LOC110255360 (VLIG-type G domain-containing protein) in Sus scrofa

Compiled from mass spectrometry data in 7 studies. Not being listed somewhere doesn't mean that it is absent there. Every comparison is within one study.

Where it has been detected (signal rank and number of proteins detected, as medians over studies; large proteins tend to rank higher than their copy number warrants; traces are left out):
- endometrium  no. 490 of 5100 (1 study)
- jejunum  no. 920 of 3500 (1 study)
- lung lower lobe  no. 1100 of 3200 (1 study)
- proximal colon  no. 1200 of 3500 (1 study)
- lung  no. 1000 of 2800 (2 studies, 540 to 1500)
- lung  no. 1600 of 6100 (1 study)
- lung upper lobe  no. 1100 of 2900 (1 study)
- stomach pylorus  no. 1500 of 3000 (1 study)
- distal colon  no. 1600 of 3200 (1 study)
- duodenum  no. 1600 of 3500 (1 study)
- ileum  no. 1700 of 3300 (1 study)
- cecum  no. 2200 of 3500 (1 study)
- liver  no. 3400 of 5600 (1 study)